## CHLRE_03g146167v5, Uncharacterized protein, Chlamydomonas reinhardtii

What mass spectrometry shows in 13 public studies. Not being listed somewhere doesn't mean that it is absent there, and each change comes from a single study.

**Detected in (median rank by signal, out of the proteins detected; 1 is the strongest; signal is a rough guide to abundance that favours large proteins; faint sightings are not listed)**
• cultured cells [rank 520 of 2600 (11 studies, middle half 500 to 560)]

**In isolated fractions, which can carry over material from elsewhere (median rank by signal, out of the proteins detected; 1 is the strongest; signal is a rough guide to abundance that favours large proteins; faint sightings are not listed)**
• cultured cells, thylakoid membranes [rank 270 of 1300 (1 study)]
• cultured cells, thylakoids [rank 580 of 2200 (1 study)]

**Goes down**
• Chlamydomonas reinhardtii CC-4349 cells grown photoautotrophically; very low CO2 (24 h) vs high CO2, in wild type: 1.7x (n=6)